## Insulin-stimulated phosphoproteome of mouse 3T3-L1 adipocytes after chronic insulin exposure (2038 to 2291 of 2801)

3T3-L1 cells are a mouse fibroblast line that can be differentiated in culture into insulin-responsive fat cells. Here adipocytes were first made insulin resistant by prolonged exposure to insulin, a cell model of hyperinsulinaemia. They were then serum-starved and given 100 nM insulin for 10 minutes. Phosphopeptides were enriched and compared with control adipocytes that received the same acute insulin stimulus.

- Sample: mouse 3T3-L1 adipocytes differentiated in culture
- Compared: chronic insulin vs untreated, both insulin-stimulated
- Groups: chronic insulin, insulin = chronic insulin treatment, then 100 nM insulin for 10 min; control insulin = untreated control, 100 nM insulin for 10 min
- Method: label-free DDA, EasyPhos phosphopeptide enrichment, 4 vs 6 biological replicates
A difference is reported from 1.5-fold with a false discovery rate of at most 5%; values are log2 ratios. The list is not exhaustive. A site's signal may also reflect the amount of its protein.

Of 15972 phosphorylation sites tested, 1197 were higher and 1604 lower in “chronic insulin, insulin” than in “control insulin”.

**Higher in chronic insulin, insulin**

| Gene | Site | Protein id | Description | Log2 fold change |
| --- | --- | --- | --- | --- |
| MGI:1921461 | S579 | Q3TEI4 | Uncharacterized protein C15orf39 homolog | +0.7 |
| Mllt10 | S691 | O54826 | Protein AF-10 | +0.7 |
| Ablim1 | S396 | Q8K4G5 | Actin-binding LIM protein 1 | +0.7 |
| Tnks1bp1 | S1437 | P58871 | 182 kDa tankyrase-1-binding protein | +0.7 |
| Fam193a | S293 | Q8CGI1 | Protein FAM193A | +0.7 |
| Gpalpp1 | S104 | Q69ZC8 | GPALPP motifs-containing protein 1 | +0.7 |
| Caap1 | S307 | Q8VDY9 | Caspase activity and apoptosis inhibitor 1 | +0.7 |
| Rbm8a | S56 | Q9CWZ3 | RNA-binding protein 8A | +0.7 |
| Foxo1 | S467 | Q9R1E0 | Forkhead box protein O1 | +0.7 |
| Zc3h18 | S169 | Q0P678 | Zinc finger CCCH domain-containing protein 18 | +0.7 |
| Mia3 | S1769 and/or S1770 | Q8BI84 | Transport and Golgi organization protein 1 homolog | +0.7 |
| Znf609 | S1057 | Q8BZ47 | Zinc finger protein 609 | +0.7 |
| Nolc1 | S626 | E9Q5C9 | Nucleolar and coiled-body phosphoprotein 1 | +0.7 |
| Yap1 | S94 | P46938 | Transcriptional coactivator YAP1 | +0.7 |
| Ssbp2 | S321 | Q9CYZ8 | Single-stranded DNA-binding protein 2 | +0.7 |
| Bclaf3 | S80 | A2AG58 | BCLAF1 and THRAP3 family member 3 | +0.7 |
| Fnbp4 | S507 | Q6ZQ03 | Formin-binding protein 4 | +0.7 |
| Snx1 | S117 | Q9WV80 | Sorting nexin-1 | +0.7 |
| Gprin3 | S577 | Q8BWS5 | G protein-regulated inducer of neurite outgrowth 3 | +0.7 |
| Rprd1a | S156 | Q8VDS4 | Regulation of nuclear pre-mRNA domain-containing protein 1A | +0.7 |
| Bclaf3 | S15 and/or S17 | A2AG58 | BCLAF1 and THRAP3 family member 3 | +0.7 |
| Slain2 | S316 | Q8CI08 | SLAIN motif-containing protein 2 | +0.7 |
| Txnrd3 | S50 | Q99MD6 | Thioredoxin reductase 3 | +0.7 |
| Itprid2 | S1056 | Q922B9 | Protein ITPRID2 | +0.7 |
| Bcl10 | S138 | Q9Z0H7 | B-cell lymphoma/leukemia 10 | +0.7 |
| Zc3h18 | S483 | Q0P678 | Zinc finger CCCH domain-containing protein 18 | +0.7 |
| Arhgap42 | S778 | B2RQE8 | Rho GTPase-activating protein 42 | +0.7 |
| Bcorl1 | S597 | A2AQH4 | BCL-6 corepressor-like protein 1 | +0.7 |
| Crtc2 | Y188 | Q3U182 | CREB-regulated transcription coactivator 2 | +0.7 |
| Tex2 | S195 | Q6ZPJ0 | Testis-expressed protein 2 | +0.7 |
| Thrap3 | S379 | Q569Z6 | Thyroid hormone receptor-associated protein 3 | +0.7 |
| Pgrmc1 | Y180 | O55022 | Membrane-associated progesterone receptor component 1 | +0.7 |
| Eif4b | S445 | Q8BGD9 | Eukaryotic translation initiation factor 4B | +0.7 |
| Gprc5b | S355 | Q923Z0 | G-protein coupled receptor family C group 5 member B | +0.7 |
| Bod1l | S2920 | E9Q6J5 | Biorientation of chromosomes in cell division protein 1-like 1 | +0.7 |
| Dmrta2 | S204 | A2A9A2 | Doublesex- and mab-3-related transcription factor A2 | +0.7 |
| Ppp1r7 | S45 and/or S48 | Q3UM45 | Protein phosphatase 1 regulatory subunit 7 | +0.7 |
| Pea15 | S116 | Q62048 | Astrocytic phosphoprotein PEA-15 | +0.7 |
| Glcci1 | S293 | Q8K3I9 | Glucocorticoid-induced transcript 1 protein | +0.7 |
| Cd2ap | S510 | Q9JLQ0 | CD2-associated protein | +0.7 |
| Pxn | S126 | Q8VI36 | Paxillin | +0.7 |
| Bclaf3 | S78 | A2AG58 | BCLAF1 and THRAP3 family member 3 | +0.7 |
| Pgrmc2 | S202 | Q80UU9 | Membrane-associated progesterone receptor component 2 | +0.7 |
| Stub1 | S20 | Q9WUD1 | E3 ubiquitin-protein ligase CHIP | +0.7 |
| Atn1 | S101 | O35126 | Atrophin-1 | +0.7 |
| Irf2bp2 | S250 | E9Q1P8 | Interferon regulatory factor 2-binding protein 2 | +0.7 |
| Raph1 | S192 | F2Z3U3 | Ras association (RalGDS/AF-6) and pleckstrin homology domains 1 | +0.7 |
| Mef2d | S251 | Q63943 | Myocyte-specific enhancer factor 2D | +0.7 |
| Srsf6 | S265 | Q3TWW8 | Serine/arginine-rich splicing factor 6 | +0.7 |
| Cyb5b | S16 | Q9CQX2 | Cytochrome b5 type B | +0.7 |
| Cyb5b | S19 | Q9CQX2 | Cytochrome b5 type B | +0.7 |
| Pcdh1 | S951 | Q8CFX3 | Protocadherin 1 | +0.7 |
| Nav1 | S810 | Q8CH77 | Neuron navigator 1 | +0.7 |
| Rnf214 | S511 | Q8BFU3 | RING finger protein 214 | +0.6 |
| Ppp1r12a | S509 | Q9DBR7 | Protein phosphatase 1 regulatory subunit 12A | +0.6 |
| Dnajc2 | S47 | P54103 | DnaJ homolog subfamily C member 2 | +0.6 |
| Nexn | S16 | Q7TPW1 | Nexilin | +0.6 |
| Slirp | S105 | Q9D8T7 | SRA stem-loop-interacting RNA-binding protein, mitochondrial | +0.6 |
| Ablim1 | S479 | Q8K4G5 | Actin-binding LIM protein 1 | +0.6 |
| Nckap5l | S473 | Q6GQX2 | Nck-associated protein 5-like | +0.6 |
| Tjp2 | S960 | Q9Z0U1 | Tight junction protein 2 | +0.6 |
| Ywhaz | S207 | P63101 | 14-3-3 protein zeta/delta | +0.6 |
| Tor1aip1 | S151 | Q921T2 | Torsin-1A-interacting protein 1 | +0.6 |
| Erbin | S595 | Q80TH2 | Erbin | +0.6 |
| Bicra | S1427 | F8VPZ9 | BRD4-interacting chromatin-remodeling complex-associated protein | +0.6 |
| Sub1 | S118 | P11031 | Activated RNA polymerase II transcriptional coactivator p15 | +0.6 |
| Marcks | S46 | P26645 | Myristoylated alanine-rich C-kinase substrate | +0.6 |
| Ppp1r18 | S208 | Q8BQ30 | Phostensin | +0.6 |
| Pcdh1 | S940 | Q8CFX3 | Protocadherin 1 | +0.6 |
| Eef1b | S90 | O70251 | Elongation factor 1-beta | +0.6 |
| Eif4enif1 | S949 | Q9EST3 | Eukaryotic translation initiation factor 4E transporter | +0.6 |
| Fip1l1 | S487 | Q9D824 | Pre-mRNA 3'-end-processing factor FIP1 | +0.6 |
| Sipa1l1 | S1507 | Q8C0T5 | Signal-induced proliferation-associated 1-like protein 1 | +0.6 |
| Ell2 | S304 | Q3UKU1 | RNA polymerase II elongation factor ELL2 | +0.6 |
| Leo1 | S659 | Q5XJE5 | RNA polymerase-associated protein LEO1 | +0.6 |
| Nherf1 | S285 | P70441 | Na(+)/H(+) exchange regulatory cofactor NHE-RF1 | +0.6 |
| Acin1 | S497 | Q9JIX8 | Apoptotic chromatin condensation inducer in the nucleus | +0.6 |
| Gm5157 | S117 | A0A087WRH8 | non-specific serine/threonine protein kinase | +0.6 |
| Srsf6 | S303 | Q3TWW8 | Serine/arginine-rich splicing factor 6 | +0.6 |
| Pgk1 | S203 | P09411 | Phosphoglycerate kinase 1 | +0.6 |
| Slu7 | S215 | Q8BHJ9 | Pre-mRNA-splicing factor SLU7 | +0.6 |
| Mfap1a/Mfap1b | S132 and/or S133 | C0HKD8 | Microfibrillar-associated protein 1A | +0.6 |
| Pcm1 | T1847 | Q9R0L6 | Pericentriolar material 1 protein | +0.6 |
| G3bp2 | T227 | P97379 | Ras GTPase-activating protein-binding protein 2 | +0.6 |
| MGI:1913452 | S50 | Q8K039 | Uncharacterized protein KIAA1143 homolog | +0.6 |
| Thrap3 | S320 | Q569Z6 | Thyroid hormone receptor-associated protein 3 | +0.6 |
| Usf2 | S222 | Q64705 | Upstream stimulatory factor 2 | +0.6 |
| Ciapin1 | S269 | Q8WTY4 | Anamorsin | +0.6 |
| Mlf2 | S145 | Q99KX1 | Myeloid leukemia factor 2 | +0.6 |
| Ubap2l | S625 | Q80X50 | Ubiquitin-associated protein 2-like | +0.6 |
| Iws1 | S248 | Q8C1D8 | Protein IWS1 homolog | +0.6 |
| Yap1 | S46 | P46938 | Transcriptional coactivator YAP1 | +0.6 |
| Naa10 | S209 | Q9QY36 | N-alpha-acetyltransferase 10 | +0.6 |
| Eef1d | T147 | P57776 | Elongation factor 1-delta | +0.6 |
| Nav3 | S275 | Q80TN7 | Neuron navigator 3 | +0.6 |
| Brd2 | Y629 | Q7JJ13 | Bromodomain-containing protein 2 | +0.6 |
| Atf7 | S117 | Q8R0S1 | Cyclic AMP-dependent transcription factor ATF-7 | +0.6 |
| Atf7 | S121 | Q8R0S1 | Cyclic AMP-dependent transcription factor ATF-7 | +0.6 |
| Dlg1 | S301 | Q811D0 | Disks large homolog 1 | +0.6 |
| Htatsf1 | S528 | Q8BGC0 | 17S U2 SnRNP complex component HTATSF1 | +0.6 |
| Pcdhgc3 | S780 | Q91XX1 | Protocadherin gamma-C3 | +0.6 |
| Clasrp | S335 | Q8CFC7 | CLK4-associating serine/arginine rich protein | +0.6 |
| Map1a | S1648 | Q9QYR6 | Microtubule-associated protein 1A | +0.6 |
| Spout1 | S378 | Q3UHX9 | 28S rRNA (uridine-N(3))-methyltransferase | +0.6 |
| MGI:2385132 | S261 | Q3TQI7 | Splicing factor C9orf78 homolog | +0.6 |
| Znf609 | S559 | Q8BZ47 | Zinc finger protein 609 | +0.6 |
| Clasrp | S285 | Q8CFC7 | CLK4-associating serine/arginine rich protein | +0.6 |
| Mia2 | S1154 | Q91ZV0 | Melanoma inhibitory activity protein 2 | +0.6 |
| Txnl1 | S113 | Q8CDN6 | Thioredoxin-like protein 1 | +0.6 |
| Fam83h | S1041 | Q148V8 | Protein FAM83H | +0.6 |
| Trarg1 | S84 | Q8C838 | Trafficking regulator of GLUT4 1 | +0.6 |
| Hltf | S674 | Q6PCN7 | Helicase-like transcription factor | +0.6 |
| Atn1 | S731 and/or S733 | O35126 | Atrophin-1 | +0.6 |
| Atn1 | S724 | O35126 | Atrophin-1 | +0.6 |
| Trarg1 | S85 | Q8C838 | Trafficking regulator of GLUT4 1 | +0.6 |
| Mtss1 | S636 | Q8R1S4 | Protein MTSS 1 | +0.6 |
| Wnk1 | S2022 | P83741 | Serine/threonine-protein kinase WNK1 | +0.6 |
| Zc2hc1a | T243 | Q8BJH1 | Zinc finger C2HC domain-containing protein 1A | +0.6 |
| Anks6 | S732 | Q6GQX6 | Ankyrin repeat and SAM domain-containing protein 6 | +0.6 |
| Znf48 | S12 | Q3US17 | Zinc finger protein 48 | +0.6 |
| Rbm5 | S59 | Q91YE7 | RNA-binding protein 5 | +0.6 |
| Map4 | S598 | P27546 | Microtubule-associated protein 4 | +0.6 |
| Sap30bp | S113 | Q02614 | SAP30-binding protein | +0.6 |
| Hnrnpdl | S122 | Q9Z130 | Heterogeneous nuclear ribonucleoprotein D-like | +0.6 |
| Pabir1 | S264 | Q9DB52 | P2R1A-PPP2R2A-interacting phosphatase regulator 1 | +0.6 |
| Oser1 | S82 and/or S84 | Q9D722 | Oxidative stress-responsive serine-rich protein 1 | +0.6 |
| Ranbp3 | S32 | Q9CT10 | Ran-binding protein 3 | +0.6 |

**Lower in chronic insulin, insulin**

| Gene | Residue | Protein id | Description | Log2 fold change |
| --- | --- | --- | --- | --- |
| Bnip2 | S114 | O54940 | BCL2/adenovirus E1B 19 kDa protein-interacting protein 2 | -1.0 |
| MGI:1913624 | S49 | Q9D7E4 | UPF0449 protein C19orf25 homolog | -1.0 |
| Eef2k | S444 | O08796 | Eukaryotic elongation factor 2 kinase | -1.0 |
| Phactr4 | S145 | Q501J7 | Phosphatase and actin regulator 4 | -1.0 |
| Stmn1 | S25 | P54227 | Stathmin | -1.0 |
| Nup98 | T670 | Q6PFD9 | Nuclear pore complex protein Nup98-Nup96 | -1.0 |
| Son | S1977 | Q9QX47 | Protein SON | -1.0 |
| Mdn1 | S4927 | A2ANY6 | Midasin | -1.0 |
| Srrm2 | S2224 | Q8BTI8 | Serine/arginine repetitive matrix protein 2 | -1.0 |
| Anapc1 | S1347 | P53995 | Anaphase-promoting complex subunit 1 | -1.0 |
| Hdgfl2 | S454 | Q3UMU9 | Hepatoma-derived growth factor-related protein 2 | -1.0 |
| Sntb2 | S373 | Q61235 | Beta-2-syntrophin | -1.0 |
| Zeb2 | S647 | Q9R0G7 | Zinc finger E-box-binding homeobox 2 | -1.0 |
| Dbr1 | S520 | Q923B1 | Lariat debranching enzyme | -1.0 |
| Iqsec1 | S415 | Q8R0S2 | IQ motif and SEC7 domain-containing protein 1 | -1.0 |
| Atad2b | S317 | E9Q166 | ATPase family, AAA domain containing 2B | -1.0 |
| Rptor | S863 | Q8K4Q0 | Regulatory-associated protein of mTOR | -1.0 |
| Ptpn14 | S594 | Q62130 | Tyrosine-protein phosphatase non-receptor type 14 | -1.0 |
| Ints1 | S1329 | Q6P4S8 | Integrator complex subunit 1 | -1.0 |
| Akt1 | S124 | P31750 | RAC-alpha serine/threonine-protein kinase | -1.0 |
| Tenm4 | S199 | Q3UHK6 | Teneurin-4 | -1.0 |
| Med13l | S918 | Q6JPI3 | Mediator of RNA polymerase II transcription subunit 13-like | -1.0 |
| Akt2 | S126 | Q60823 | RAC-beta serine/threonine-protein kinase | -1.0 |
| Sec16a | Y1244 | E9QAT4 | Protein transport protein Sec16A | -1.0 |
| Ogfr | S473 | Q99PG2 | Opioid growth factor receptor | -1.0 |
| Tbc1d5 | S565 and/or S568 | Q80XQ2 | TBC1 domain family member 5 | -1.0 |
| Hectd1 | S1572 | Q69ZR2 | E3 ubiquitin-protein ligase HECTD1 | -1.0 |
| Adam17 | T735 | Q9Z0F8 | Disintegrin and metalloproteinase domain-containing protein 17 | -1.0 |
| Kank1 | S1339 | E9Q238 | KN motif and ankyrin repeat domains 1 | -1.0 |
| Nup188 | S1719 | Q6ZQH8 | Nucleoporin NUP188 | -1.0 |
| Eef2k | S469 | O08796 | Eukaryotic elongation factor 2 kinase | -1.0 |
| Nhsl2 | S1067 | B1AXH1 | NHS-like protein 2 | -1.0 |
| Vps13b | S998 and/or S1001 | Q80TY5 | Intermembrane lipid transfer protein VPS13B | -1.0 |
| Ahnak | S5553 | E9Q616 | AHNAK nucleoprotein | -1.0 |
| Pde7a | S58 | P70453 | High affinity 3',5'-cyclic-AMP phosphodiesterase 7A | -1.0 |
| Lpin1 | S923 | Q91ZP3 | Phosphatidate phosphatase LPIN1 | -1.0 |
| Ccdc61 | S330 | Q3UJV1 | Centrosomal protein CCDC61 | -1.0 |
| Mknk2 | S220 | Q8CDB0 | MAP kinase-interacting serine/threonine-protein kinase 2 | -1.0 |
| Rictor | S21 | Q6QI06 | Rapamycin-insensitive companion of mTOR | -1.0 |
| Pdzd2 | S2288 | E9Q1M1 | PDZ domain-containing protein 2 | -1.0 |
| Arhgef40 | S1080 | Q3UPH7 | Rho guanine nucleotide exchange factor 40 | -1.0 |
| Ppp2cb/Ppp2ca | T304 | P62715 | Serine/threonine-protein phosphatase 2A catalytic subunit beta isoform | -1.0 |
| Tbc1d4 | S348 | Q8BYJ6 | TBC1 domain family member 4 | -1.0 |
| Stat5a | S128 | P42230 | Signal transducer and activator of transcription 5A | -1.0 |
| Sf3b1 | S332 | Q99NB9 | Splicing factor 3B subunit 1 | -1.0 |
| Pck1 | S19 | Q9Z2V4 | Phosphoenolpyruvate carboxykinase, cytosolic [GTP] | -1.0 |
| Mia2 | S1271 | Q91ZV0 | Melanoma inhibitory activity protein 2 | -1.0 |
| Zbtb16 | S307 | Q3UQ17 | Zinc finger and BTB domain containing 16 | -1.0 |
| Akt2 | T451 | Q60823 | RAC-beta serine/threonine-protein kinase | -1.0 |
| Foxp4 | S296 | Q9DBY0 | Forkhead box protein P4 | -1.0 |
| Mdm1 | S677 and/or S680 | Q9D067 | Nuclear protein MDM1 | -1.0 |
| Dock4 | S1759 | P59764 | Dedicator of cytokinesis protein 4 | -1.0 |
| Ptpn14 | S762 | Q62130 | Tyrosine-protein phosphatase non-receptor type 14 | -1.0 |
| Sh3d19 | S274 | Q91X43 | SH3 domain-containing protein 19 | -1.0 |
| Atrx | S1339 | Q61687 | Transcriptional regulator ATRX | -1.0 |
| Steap3 | S20 | Q8CI59 | Metalloreductase STEAP3 | -1.0 |
| Flcn | S62 | Q8QZS3 | Folliculin | -1.0 |
| Son | S1973 and/or S1975 | Q9QX47 | Protein SON | -1.0 |
| Irf3 | S171 | P70671 | Interferon regulatory factor 3 | -1.0 |
| Cavin1 | S302 | O54724 | Caveolae-associated protein 1 | -1.0 |
| Nfib | S333 | P97863 | Nuclear factor 1 B-type | -1.0 |
| Tpr | T2184 | F6ZDS4 | Nucleoprotein TPR | -1.0 |
| Ccz1 | S264 | Q8C1Y8 | Vacuolar fusion protein CCZ1 homolog | -1.0 |
| Thra | S12 | P63058 | Thyroid hormone receptor alpha | -1.0 |
| Gtf2i | S695 | Q9ESZ8 | General transcription factor II-I | -1.0 |
| Setd6 | S22 | Q9CWY3 | N-lysine methyltransferase SETD6 | -1.0 |
| Rps6kb1 | S427 | Q8BSK8 | Ribosomal protein S6 kinase beta-1 | -1.0 |
| Lipe | S559 | P54310 | Hormone-sensitive lipase | -1.0 |
| Srrm2 | S1922 | Q8BTI8 | Serine/arginine repetitive matrix protein 2 | -1.0 |
| Dock7 | S180 | Q8R1A4 | Dedicator of cytokinesis protein 7 | -1.0 |
| Nek4 | S430 | Q9Z1J2 | Serine/threonine-protein kinase Nek4 | -1.0 |
| Phf2 | S848 | Q9WTU0 | Lysine-specific demethylase PHF2 | -1.0 |
| Gpat3 | S432 | Q8C0N2 | Glycerol-3-phosphate acyltransferase 3 | -1.0 |
| Ralgapa2 | S819 | A3KGS3 | Ral GTPase-activating protein subunit alpha-2 | -1.0 |
| Adnp | S708 | Q9Z103 | Activity-dependent neuroprotector homeobox protein | -1.0 |
| Stat1 | S727 | P42225 | Signal transducer and activator of transcription 1 | -1.0 |
| Prrc2c | S1894 | Q3TLH4 | Protein PRRC2C | -1.0 |
| Dock7 | S440 | Q8R1A4 | Dedicator of cytokinesis protein 7 | -1.0 |
| Atp2a2 | S663 | O55143 | Sarcoplasmic/endoplasmic reticulum calcium ATPase 2 | -1.0 |
| Fbf1 | S216 | A2A870 | Fas-binding factor 1 | -1.0 |
| Pus7 | S40 | Q91VU7 | Pseudouridylate synthase 7 homolog | -1.0 |
| Fam13a | S267 | Q8BGI4 | Protein FAM13A | -1.0 |
| Slc12a7 | S62 | Q9WVL3 | Solute carrier family 12 member 7 | -1.0 |
| Srrm2 | S1399 | Q8BTI8 | Serine/arginine repetitive matrix protein 2 | -1.0 |
| Tmem134 | S70 | Q8R0J4 | Transmembrane protein 134 | -1.0 |
| Lpin1 | S392 | Q91ZP3 | Phosphatidate phosphatase LPIN1 | -1.0 |
| Nfix | S361 | P70257 | Nuclear factor 1 X-type | -1.0 |
| Ralgapa2 | S820 | A3KGS3 | Ral GTPase-activating protein subunit alpha-2 | -1.0 |
| Ccs | S267 | Q9WU84 | Copper chaperone for superoxide dismutase | -1.0 |
| Ttc7a | S648 | Q8BGB2 | Tetratricopeptide repeat protein 7A | -1.0 |
| Zbtb38 | S741 | Q3LR78 | Zinc finger and BTB domain-containing protein 38 | -1.0 |
| Wiz | S1050 | O88286 | Protein Wiz | -1.0 |
| Srrm2 | S1400 | Q8BTI8 | Serine/arginine repetitive matrix protein 2 | -1.0 |
| Rps6kb1 | S447 | Q8BSK8 | Ribosomal protein S6 kinase beta-1 | -1.0 |
| Spag9 | Y713 | Q58A65 | C-Jun-amino-terminal kinase-interacting protein 4 | -1.0 |
| Phrf1 | S1043 | A6H619 | PHD and RING finger domain-containing protein 1 | -1.0 |
| Znf423 | S1062 | Q80TS5 | Zinc finger protein 423 | -1.0 |
| Trappc14 | S517 | Q3UTZ3 | Trafficking protein particle complex subunit 14 | -1.0 |
| Sh3pxd2a | S1008 | O89032 | SH3 and PX domain-containing protein 2A | -1.0 |
| Slc5a6 | S585 | Q5U4D8 | Sodium-dependent multivitamin transporter | -1.0 |
| Dpm1 | S13 | O70152 | Dolichol-phosphate mannosyltransferase subunit 1 | -1.0 |
| Pdzd2 | S923 | E9Q1M1 | PDZ domain-containing protein 2 | -1.0 |
| Mcm2 | S21 | P97310 | DNA replication licensing factor MCM2 | -1.0 |
| Itpkb | S42 | B2RXC2 | Kinase | -1.0 |
| Nol9 | T100 | Q3TZX8 | Polynucleotide 5'-hydroxyl-kinase NOL9 | -1.0 |
| Fasn | T976 | P19096 | Fatty acid synthase | -1.0 |
| Vamp3 | S48 | P63024 | Vesicle-associated membrane protein 3 | -1.0 |
| Tnk2 | T104 | O54967 | Activated CDC42 kinase 1 | -1.0 |
| Kif13b | S1799 | A0A286YCV9 | Kinesin family member 13B | -1.0 |
| Senp3 | S175 | Q9EP97 | Sentrin-specific protease 3 | -1.0 |
| Parp4 | S1683 | E9PYK3 | Protein mono-ADP-ribosyltransferase PARP4 | -1.0 |
| Sgtb | S297 | Q8VD33 | Small glutamine-rich tetratricopeptide repeat-containing protein beta | -1.0 |
| Grb10 | T90 | Q60760 | Growth factor receptor-bound protein 10 | -1.0 |
| Eef2k | S473 | O08796 | Eukaryotic elongation factor 2 kinase | -1.0 |
| Ptpn14 | S593 | Q62130 | Tyrosine-protein phosphatase non-receptor type 14 | -1.0 |
| Dhx34 | S749 and/or S750 | Q9DBV3 | Probable ATP-dependent RNA helicase DHX34 | -1.0 |
| Cad | S1859 | B2RQC6 | Multifunctional protein CAD | -1.0 |
| Son | S2047 and/or S2049 | Q9QX47 | Protein SON | -1.0 |
| Lipe | S542 | P54310 | Hormone-sensitive lipase | -1.0 |
| Zbtb21 | T1033 | E9Q444 | Zinc finger and BTB domain containing 21 | -1.0 |
| Larp4b | S400 | Q6A0A2 | La-related protein 4B | -1.0 |
| Mast3 | S370 | Q3U214 | Microtubule-associated serine/threonine-protein kinase 3 | -1.0 |
| Itsn1 | S315 | Q9Z0R4 | Intersectin-1 | -1.0 |
| Ttc7b | S677 | E9Q6P5 | Tetratricopeptide repeat protein 7B | -1.0 |
| Arhgef12 | S1327 | Q8R4H2 | Rho guanine nucleotide exchange factor 12 | -0.9 |
| Szt2 | S1650 | A2A9C3 | KICSTOR complex protein SZT2 | -0.9 |
| Miga2 | S276 | Q8BK03 | Mitoguardin 2 | -0.9 |